**Pseudomonas aeruginosa PA14_11480, PBPb domain-containing protein**

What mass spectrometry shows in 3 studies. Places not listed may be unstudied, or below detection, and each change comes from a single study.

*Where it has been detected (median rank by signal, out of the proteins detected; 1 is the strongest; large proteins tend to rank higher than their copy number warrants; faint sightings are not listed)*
• pellicle biofilm  rank 630 of 1800 (1 study)
• cultured cells  rank 1500 of 3500 (2 studies, 1500 to 1600)

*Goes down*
• Pseudomonas aeruginosa UCBPP-PA14 cells in MOPS minimal medium | nutrient-replete growth vs 48 h nitrogen starvation | 3.2x (n=4)